Homo sapiens TMEM38A Trimeric intracellular cation channel type A [Q9H6F2]

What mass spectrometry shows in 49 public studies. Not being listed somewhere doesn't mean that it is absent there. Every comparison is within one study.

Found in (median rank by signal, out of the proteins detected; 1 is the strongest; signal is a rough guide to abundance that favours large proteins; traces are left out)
skeletal muscle: no. 440 of 2400 (13 studies, middle half 370 to 780)
soleus muscle: no. 640 of 4700 (2 studies, 290 to 980)
muscle-tendon tissue: no. 540 of 3000 (1 study)
skeletal muscle fibers: no. 680 of 2400 (3 studies, 91 to 1100)
type 2 skeletal muscle fibers: no. 760 of 1900 (1 study)
type 1 skeletal muscle fibers: no. 820 of 1900 (1 study)
OV231 cells: no. 2000 of 7200 (1 study)
OVCAR-3 cells: no. 2400 of 7300 (1 study)
PEO1 cells: no. 2400 of 6300 (1 study)
myocardium: no. 2400 of 6000 (1 study)
HMy2.C1R cells: no. 2900 of 7700 (1 study)
thyroid gland: no. 2400 of 4000 (1 study)
Calu-3 cells: no. 3400 of 7400 (1 study)
OV81.2 cells: no. 3600 of 7200 (1 study)
Calu-3 cells (Homo sapiens with Severe acute respiratory syndrome coronavirus 2): no. 3700 of 7400 (1 study)
anterior lens capsule: no. 3200 of 5500 (1 study)
occipital artery: no. 2900 of 4200 (1 study)
left ventricle: no. 3200 of 5000 (2 studies, 2600 to 3700)
prefrontal cortex: no. 4400 of 8500 (1 study)
PSN1 cells: no. 4500 of 8900 (1 study)
iPSC-derived retinal pigment epithelium: no. 5100 of 7600 (1 study)
A431 cells: no. 5400 of 7900 (1 study)
D283 Med cells: no. 6400 of 9600 (1 study)
Merkel cell carcinoma xenograft tumor (Homo sapiens with Mus musculus): no. 7000 of 11000 (1 study)

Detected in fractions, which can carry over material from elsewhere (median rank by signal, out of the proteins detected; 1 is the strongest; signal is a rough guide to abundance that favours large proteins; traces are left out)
P493-6 cells, membranes: no. 670 of 2700 (1 study)

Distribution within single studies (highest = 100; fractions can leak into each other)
HCC70 cells 100, HCC1937 cells 42, HCC1187 cells 31, HCC1954 cells 24, down to LCC2 cells 15
COG-LL-356h cells 100, LC4-1 cells 90, MHH-CALL-2 cells 86, CCRF-SB cells 71, down to MOLT-4 cells 6

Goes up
primary B cells isolated from human peripheral blood and cultured | EBV infection (14 days) vs uninfected | 1.6x (n=3)
human embryonic stem cell-derived skeletal muscle myotubes (GENEA016 line) differentiated in culture | testosterone, follistatin and myokine cocktail combined vs untreated | 2.9x (n=3)
human embryonic stem cell-derived skeletal muscle myotubes (GENEA016 line) differentiated in culture | follistatin vs untreated | 2.9x (n=3)
human HT29 colorectal cancer cells | PHD2 and GSTP1 double knockout vs control | 2x (n=3)
immortalized human KM155C25 skeletal muscle satellite cells | differentiation day 1 (24 h) vs proliferating myoblasts (day -1) | 2.3x (n=3)
immortalized human KM155C25 skeletal muscle satellite cells | differentiation day 2 (48 h) vs proliferating myoblasts (day -1) | 5.9x (n=3)
immortalized human KM155C25 skeletal muscle satellite cells | differentiation day 3 (72 h) vs proliferating myoblasts (day -1) | 12x (n=3)
immortalized human KM155C25 skeletal muscle satellite cells | differentiation day 4 (96 h) vs proliferating myoblasts (day -1) | 20x (n=3)
human OV81.2 ovarian cancer cells | wheldone (1 µM, 24 h) vs DMSO | 1.6x (n=3)
human SU-DHL-6 diffuse large B cell lymphoma cells | EZH2 inhibitor vs DMSO | 1.9x (n=4)
human SU-DHL-6 diffuse large B cell lymphoma cells | DOT1L inhibitor plus EZH2 inhibitor vs DMSO | 1.9x (n=4)
human SW1222 colorectal cancer cells | hypoxia vs normoxia, both at pH 7.4 | quantified only in hypoxia pH 7.4 (n=3)

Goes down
membrane proteins from human lung adenocarcinoma cell lines | CL1-5 cell line vs CL1-0 cell line | quantified only in CL1-0 (n=3)
human PSN1 pancreatic cancer cells | JNJ-64619178 plus indisulam (96 h) vs DMSO | 1.9x (n=8)
human induced pluripotent stem cell-derived retinal pigment epithelium monolayers | 48 h after enzymatic dissociation vs undissociated monolayer | 2x (n=3)
in vitro differentiated human SGBS adipocytes | 10 µM TCBPA vs DMSO (4 days) | 2.5x (n=4)
in vitro differentiated human SGBS adipocytes | rosiglitazone vs DMSO (8 days) | 1.8x (n=3)
in vitro differentiated human SGBS adipocytes | 10 µM TBBPA vs DMSO (8 days) | 2.3x (n=4)
in vitro differentiated human SGBS adipocytes | 10 µM TBBPS vs DMSO (8 days) | 2.5x (n=4); this study has 2 more such comparisons

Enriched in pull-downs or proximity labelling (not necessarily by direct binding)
anti-FLAG pull-downs from human HaCaT keratinocytes expressing FLAG-tagged dengue virus envelope protein | E273T envelope pull-down vs control pull-down | quantified only in HaCaT E273T (n=3)
anti-FLAG pull-downs from human Huh7 cells expressing FLAG-tagged dengue virus envelope protein | wild-type envelope pull-down vs control pull-down | quantified only in Huh7 WT E (n=3)
anti-FLAG pull-downs from human Huh7 cells expressing FLAG-tagged dengue virus envelope protein | E273T envelope pull-down vs control pull-down | quantified only in Huh7 E273T (n=3)

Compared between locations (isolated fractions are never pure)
extracellular vesicles isolated by density gradient from postmortem brain tissue of individuals with Alzheimer's disease | density fraction 4 (endo-lysosomal-enriched EVs) vs fraction 1 (plasma membrane-enriched EVs) | 1.7x higher (n=8)
extracellular vesicles isolated by density gradient from postmortem brain tissue of individuals with Alzheimer's disease | density fraction 7 (mitochondria-enriched EVs) vs fraction 4 (endo-lysosomal-enriched EVs) | 1.7x higher (n=8)
cortical brain tissue of healthy adult humans | isolated cerebral vessels vs bulk cortical tissue | 3.2x higher (n=4)